mnmG – tRNA uridine 5-carboxymethylaminomethyl modification enzyme MnmG, Pseudomonas putida [Q88RW8]

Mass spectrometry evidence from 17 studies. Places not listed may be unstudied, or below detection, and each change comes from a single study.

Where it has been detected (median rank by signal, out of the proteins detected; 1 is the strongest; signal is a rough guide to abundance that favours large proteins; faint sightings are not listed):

- cultured cells; no. 890 of 2000 (16 studies, middle half 640 to 990)

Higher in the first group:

- 2-aminoethylphosphonate as sole phosphorus source vs low phosphate [membrane-enriched fraction of cultured Pseudomonas putida BIRD-1 ΔaepXVW mutant cells]: 9.2x (n=3)
- gacA deletion vs parent strain [engineered Pseudomonas putida KT2440 strain 2162 cells]: 2.3x (n=4)

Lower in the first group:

- 48 h vs 8 h in tubes [Pseudomonas putida KT2440 engineered strain 2595]: 1.8x (n=3)